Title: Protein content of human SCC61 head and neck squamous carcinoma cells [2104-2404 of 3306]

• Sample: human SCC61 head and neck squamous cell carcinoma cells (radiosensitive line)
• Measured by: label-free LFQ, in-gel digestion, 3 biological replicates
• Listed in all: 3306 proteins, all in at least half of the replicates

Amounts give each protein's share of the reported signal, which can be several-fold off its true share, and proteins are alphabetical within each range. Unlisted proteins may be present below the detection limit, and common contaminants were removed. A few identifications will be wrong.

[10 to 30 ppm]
Acetoacetyl-CoA synthetase (AACS); Alpha/beta hydrolase domain-containing protein 14B (ABHD14B); Abl interactor 1 (ABI1); Acetyl-CoA carboxylase 1 (ACACA); Acetyl-CoA acetyltransferase, cytosolic (ACAT2); Acyl-coenzyme A thioesterase 8 (ACOT8); Acyl-coenzyme A thioesterase 9, mitochondrial (ACOT9); Actin-related protein 10 (ACTR10); Beta-centractin (ACTR1B); Aminoacylase-1 (ACY1); Anterior gradient protein 2 homolog (AGR2); Agrin (AGRN); Protein AHNAK2 (AHNAK2); Absent in melanoma 1-like protein (AIM1L); LIM domain-containing protein ajuba (AJUBA); Aflatoxin B1 aldehyde reductase member 2 (AKR7A2); Dolichyl-phosphate beta-glucosyltransferase (ALG5); Rabankyrin-5 (ANKFY1).
Ankyrin repeat domain-containing protein 35 (ANKRD35); AP-1 complex subunit gamma-like 2 (AP1G2); Amyloid beta A4 protein (APP); RNA helicase aquarius (AQR); Brefeldin A-inhibited guanine nucleotide-exchange protein 1 (ARFGEF1); Brefeldin A-inhibited guanine nucleotide-exchange protein 2 (ARFGEF2); PRA1 family protein 3 (ARL6IP5); Damage-control phosphatase ARMT1 (ARMT1); Sodium/potassium-transporting ATPase subunit beta-1 (ATP1B1); ATP synthase subunit f, mitochondrial (ATP5J2-PTCD1); V-type proton ATPase subunit B, brain isoform (ATP6V1B2); V-type proton ATPase subunit E 1 (ATP6V1E1); Tyrosine-protein kinase receptor UFO (AXL); BRISC and BRCA1-A complex member 1 (BABAM1); Branched-chain-amino-acid aminotransferase, mitochondrial (BCAT2); B-cell lymphoma/leukemia 10 (BCL10); Ribosome biogenesis protein BOP1 (BOP1); Bromodomain-containing protein 4 (BRD4).
BSD domain-containing protein 1 (BSDC1); 18S rRNA (guanine-N(7))-methyltransferase (BUD23); Protein BUD31 homolog (BUD31); Ester hydrolase C11orf54 (C11orf54); Protein CASC3 (CASC3); Caspase-3 (CASP3); Caspase-4 (CASP4); Cyclin-D1-binding protein 1 (CCNDBP1); CD151 antigen (CD151); CD276 antigen (CD276); Cell division cycle-associated protein 3 (CDCA3); CDK5 regulatory subunit-associated protein 3 (CDK5RAP3); Charged multivesicular body protein 1a (CHMP1A); Charged multivesicular body protein 5 (CHMP5); Chromatin target of PRMT1 protein (CHTOP); Cold-inducible RNA-binding protein (CIRBP); CDGSH iron-sulfur domain-containing protein 1 (CISD1); Claudin-1 (CLDN1).
ATP-dependent clpX-like chaperone, mitochondrial (CLPX); Protein CMSS1 (CMSS1); Protein canopy homolog 3 (CNPY3); Collagen alpha-1(XII) chain (COL12A1); Collagen alpha-1(VI) chain (COL6A1); Ubiquinone biosynthesis protein COQ9, mitochondrial (COQ9); Cytochrome c oxidase subunit 5A, mitochondrial (COX5A); Cytochrome c oxidase subunit 6B1 (COX6B1); Protein disulfide isomerase CRELD2 (CRELD2); Cathepsin B (CTSB); Dipeptidyl peptidase 1 (CTSC); Cullin-3 (CUL3); Cullin-4A (CUL4A); Spliceosome-associated protein CWC15 homolog (CWC15); Cytochrome c1, heme protein, mitochondrial (CYC1); DCN1-like protein (DCUN1D5); L-xylulose reductase (DCXR); Protein DDI1 homolog 2 (DDI2).
ATP-dependent RNA helicase DDX54 (DDX54); Protein DEK (DEK); Pre-mRNA-splicing factor ATP-dependent RNA helicase DHX16 (DHX16); DnaJ homolog subfamily B member 6 (DNAJB6); Protein Dr1 (DR1); Ethylmalonyl-CoA decarboxylase (ECHDC1); Elongation factor-like GTPase 1 (EFL1); EH domain-binding protein 1 (EHBP1); Probable RNA-binding protein EIF1AD (EIF1AD); GTPase Era, mitochondrial (ERAL1); Endoplasmic reticulum aminopeptidase 1 (ERAP1); Endoplasmic reticulum-Golgi intermediate compartment protein 3 (ERGIC3); Exocyst complex component 7 (EXOC7); Exosome complex component 10 (EXOSC10); Protein FAM91A1 (FAM91A1); Fanconi anemia group I protein (FANCI); F-box only protein 7 (FBXO7); Pre-mRNA 3'-end-processing factor FIP1 (FIP1L1).
Peptidyl-prolyl cis-trans isomerase FKBP8 (FKBP8); Peptidyl-prolyl cis-trans isomerase FKBP9 (FKBP9); Protein farnesyltransferase/geranylgeranyltransferase type-1 subunit alpha (FNTA); Fos-related antigen 1 (FOSL1); Protein furry homolog-like (FRYL); pre-rRNA 2'-O-ribose RNA methyltransferase FTSJ3 (FTSJ3); Large ribosomal subunit protein mL64 (GADD45GIP1); H/ACA ribonucleoprotein complex subunit 1 (GAR1); Transcriptional repressor p66-alpha (GATAD2A); 1,4-alpha-glucan-branching enzyme (GBE1); Gem-associated protein 4 (GEMIN4); Golgi to ER traffic protein 4 homolog (GET4); ARF GTPase-activating protein GIT1 (GIT1); Glycolipid transfer protein (GLTP); Guanine nucleotide-binding protein subunit alpha-13 (GNA13); Guanine nucleotide-binding protein G(i) subunit alpha-2 (GNAI2); Gasdermin-E (GSDME); Glutathione reductase, mitochondrial (GSR).
GTP-binding protein 1 (GTPBP1); Histone H2A.V (H2AZ2); HBS1-like protein (HBS1L); Lymphoid-specific helicase (HELLS); Hexokinase-2 (HK2); Embryonic stem cell-specific 5-hydroxymethylcytosine-binding protein (HMCES); High mobility group protein HMG-I/HMG-Y (HMGA1); Hydroxymethylglutaryl-CoA lyase, mitochondrial (HMGCL); RNA-binding protein Musashi homolog 2 (IGSF9B); Interferon regulatory factor 6 (IRF6); Immunity-related GTPase family Q protein (IRGQ); Transcription factor JunB (JUNB); Kelch domain-containing protein 4 (KLHDC4); Outer kinetochore KNL1 complex subunit KNL1 (KNL1); L-2-hydroxyglutarate dehydrogenase, mitochondrial (L2HGDH); Plastin-2 (LCP1); Large subunit GTPase 1 homolog (LSG1); Protein LSM14 homolog B (LSM14B).
Protein LTV1 homolog (LTV1); Protein LZIC (LZIC); Mitogen-activated protein kinase 13 (MAPK13); Mitogen-activated protein kinase (MAPK3); Mitogen-activated protein kinase 8 (MAPK8); MAP/microtubule affinity-regulating kinase 3 (MARK3); Antigen KI-67 (MKI67); Methylmalonyl-CoA mutase, mitochondrial (MMUT); Mortality factor 4-like protein 2 (MORF4L2); Large ribosomal subunit protein bL21m (MRPL21); 39S ribosomal protein L3, mitochondrial (MRPL3); 39S ribosomal protein L43, mitochondrial (MRPL43); 39S ribosomal protein L45, mitochondrial (MRPL45); Large ribosomal subunit protein uL29m (MRPL47); Small ribosomal subunit protein mS25 (MRPS25); Myotubularin-related protein 14 (MTMR14); C-Myc-binding protein (MYCBP); N-alpha-acetyltransferase 30 (NAA30).
NADH dehydrogenase [ubiquinone] 1 alpha subcomplex subunit 10, mitochondrial (NDUFA10); NADH dehydrogenase [ubiquinone] 1 alpha subcomplex subunit 9, mitochondrial (NDUFA9); NADH dehydrogenase [ubiquinone] iron-sulfur protein 2, mitochondrial (NDUFS2); NADH dehydrogenase [ubiquinone] iron-sulfur protein 3, mitochondrial (NDUFS3); E3 ubiquitin-protein ligase NEDD4-like (NEDD4L); Negative elongation factor B (NELFB); Nuclear factor NF-kappa-B p100 subunit (NFKB2); H/ACA ribonucleoprotein complex subunit 2 (NHP2); 60S ribosome subunit biogenesis protein NIP7 homolog (NIP7); Protein NipSnap homolog 3A (NIPSNAP3A); NACHT, LRR and PYD domains-containing protein 10 (NLRP10); N-myc-interactor (NMI); Nucleolar complex protein 2 homolog (NOC2L); Nucleolar protein 16 (NOP16); Nucleoplasmin-3 (NPM3); Ribosyldihydronicotinamide dehydrogenase [quinone] (NQO2); N-terminal Xaa-Pro-Lys N-methyltransferase 1 (NTMT1); NudC domain-containing protein 2 (NUDCD2).
Acyl-coenzyme A diphosphatase NUDT19 (NUDT19); Bis(5'-nucleosyl)-tetraphosphatase [asymmetrical] (NUDT2); Nuclear pore complex protein Nup133 (NUP133); Nuclear pore complex protein Nup153 (NUP153); Protein O-GlcNAcase (OGA); Prolyl 3-hydroxylase OGFOD1 (OGFOD1); Oxysterol-binding protein-related protein 8 (OSBPL8); Esterase OVCA2 (OVCA2); Pantothenate kinase 2, mitochondrial (PANK2); Protein PAT1 homolog 1 (PATL1); Protein PAXX (PAXX); Protein PBDC1 (PBDC1); Pericentriolar material 1 protein (PCM1); Prenylcysteine oxidase 1 (PCYOX1); Programmed cell death protein 5 (PDCD5); Peflin (PEF1); ATP-dependent 6-phosphofructokinase, muscle type (PFKM); Serine/threonine-protein phosphatase PGAM5, mitochondrial (PGAM5).
PHD finger-like domain-containing protein 5A (PHF5A); GPI-anchor transamidase component PIGS (PIGS); GPI-anchor transamidase component PIGT (PIGT); Serine/threonine-protein kinase N2 (PKN2); Pleckstrin homology domain-containing family F member 1 (PLEKHF1); RNA-binding protein PNO1 (PNO1); DNA polymerase alpha subunit B (POLA2); DNA polymerase delta subunit 2 (POLD2); DNA polymerase delta subunit 3 (POLD3); Polymerase delta-interacting protein 3 (POLDIP3); DNA-directed RNA polymerases I, II, and III subunit RPABC3 (POLR2H); Proteasome maturation protein (POMP); Liprin-alpha-1 (PPFIA1); Inositol hexakisphosphate and diphosphoinositol-pentakisphosphate kinase 2 (PPIP5K2); Protein phosphatase 1A (PPM1A); Phostensin (PPP1R18); Serine/threonine-protein phosphatase 2A 65 kDa regulatory subunit A beta isoform (PPP2R1B); Serine/threonine-protein phosphatase 2A 55 kDa regulatory subunit B alpha isoform (PPP2R2A).
U4/U6 small nuclear ribonucleoprotein Prp3 (PRPF3); Proteasome assembly chaperone 1 (PSMG1); Proline-serine-threonine phosphatase-interacting protein 2 (PSTPIP2); Inactive tyrosine-protein kinase 7 (PTK7); Tyrosine-protein phosphatase non-receptor type 12 (PTPN12); Peptidyl-tRNA hydrolase 2, mitochondrial (PTRH2); Putative peptidyl-tRNA hydrolase PTRHD1 (PTRHD1); Pumilio homolog 1 (PUM1); Queuine tRNA-ribosyltransferase catalytic subunit 1 (QTRT1); Queuine tRNA-ribosyltransferase accessory subunit 2 (QTRT2); UV excision repair protein RAD23 homolog A (RAD23A); Ras-related protein Rap-2b (RAP2B); Retinoblastoma-associated protein (RB1); RNA binding protein fox-1 homolog (RBFOX1); RNA-binding protein 10 (RBM10); Putative RNA-binding protein 15 (RBM15); RNA-binding protein 26 (RBM26); Retinol dehydrogenase 10 (RDH10).
Transcription factor p65 (RELA); Receptor-interacting serine/threonine-protein kinase 1 (RIPK1); E3 ubiquitin-protein ligase RNF113A (RNF113A); E3 ubiquitin-protein ligase RNF126 (RNF126); Ribulose-phosphate 3-epimerase (RPE); Regulatory-associated protein of mTOR (RPTOR); Ras-related protein R-Ras (RRAS); RNA 3'-terminal phosphate cyclase (RTCA); Protein S100-A8 (S100A8); SCY1-like protein 2 (SCYL2); Syntenin-1 (SDCBP); Syntenin-2 (SDCBP2); Probable helicase senataxin (SETX); Splicing factor 3B subunit 6 (SF3B6); NAD-dependent protein deacylase sirtuin-5, mitochondrial (SIRT5); Superkiller complex protein 3 (SKIC3); Histone RNA hairpin-binding protein (SLBP); Solute carrier family 12 member 2 (SLC12A2).
Solute carrier family 2, facilitated glucose transporter member 1 (SLC2A1); Sodium-coupled neutral amino acid symporter 2 (SLC38A2); Schlafen family member 5 (SLFN5); Survival motor neuron protein (SMN1); SNW domain-containing protein 1 (SNW1); Sterol O-acyltransferase 1 (SOAT1); Transcription factor SOX-15 (SOX15); Sperm-associated antigen 5 (SPAG5); Epidermal growth factor receptor substrate 15-like 1 (SPATA22); Kinetochore protein Spc24 (SPC24); Cytospin-A (SPECC1L); 28S rRNA (uridine-N(3))-methyltransferase (SPOUT1); Splicing regulatory glutamine/lysine-rich protein 1 (SREK1); STE20/SPS1-related proline-alanine-rich protein kinase (STK39); Spermatid perinuclear RNA-binding protein (STRBP); E3 ubiquitin-protein ligase CHIP (STUB1); Syntaxin-4 (STX4); Sulfotransferase 1A4 (SULT1A4).
Transcription elongation factor SPT5 (SUPT5H); Synapse-associated protein 1 (SYAP1); Synaptojanin-2-binding protein (SYNJ2BP); Translational activator of cytochrome c oxidase 1 (TACO1); Transgelin (TAGLN); Antigen peptide transporter 2 (TAP2); Testis-expressed protein 10 (TEX10); Transforming growth factor-beta-induced protein ig-h3 (TGFBI); Trans-Golgi network integral membrane protein 2 (TGOLN2); THO complex subunit 2 (THOC2); THO complex subunit 3 (THOC3); Transmembrane 9 superfamily member 2 (TM9SF2); Thioredoxin-related transmembrane protein 2 (TMX2); Tenascin (TNC); Transportin-3 (TNPO3); Mitochondrial import receptor subunit TOM70 (TOMM70); Protein TOPAZ1 (TOPAZ1); Torsin-1A-interacting protein 2 (TOR1AIP2).
Thiopurine S-methyltransferase (TPMT); E3 ubiquitin-protein ligase TRIM33 (TRIM33); E3 ubiquitin-protein ligase TRIP12 (TRIP12); Tubulin polyglutamylase TTLL6 (TTLL6); Thymidine phosphorylase (TYMP); Ubiquitin-associated domain-containing protein 1 (UBAC1); Ubiquitin-conjugating enzyme E2 A (UBE2A); Ubiquitin-conjugating enzyme E2 H (UBE2H); Ubiquitin-like protein 5 (UBL5); E3 ubiquitin-protein ligase UBR4 (UBR4); E3 ubiquitin-protein ligase UBR5 (UBR5); Ubiquitin-fold modifier-conjugating enzyme 1 (UFC1); Protein unc-13 homolog D (UNC13D); Uracil-DNA glycosylase (UNG); Vesicle transport protein USE1 (USE1); Ubiquitin carboxyl-terminal hydrolase 8 (USP8); Vacuolar ATPase assembly integral membrane protein VMA21 (VMA21); Vacuolar protein sorting-associated protein 37B (VPS37B).
Serine/threonine-protein kinase VRK1 (VRK1); WD repeat and HMG-box DNA-binding protein 1 (WDHD1); WD repeat-containing protein 74 (WDR74); ATPase WRNIP1 (WRNIP1); Xanthine dehydrogenase/oxidase (XDH); YLP motif-containing protein 1 (YLPM1); Zinc finger CCCH domain-containing protein 4 (ZC3H4); Zinc finger CCHC domain-containing protein 3 (ZCCHC3); Zinc finger CCHC domain-containing protein 8 (ZCCHC8); Zinc finger protein 404 (ZNF404); E3 ubiquitin-protein ligase ZNF598 (ZNF598); E3 ubiquitin-protein ligase ZNRF2 (ZNRF2); Centromere/kinetochore protein zw10 homolog (ZW10).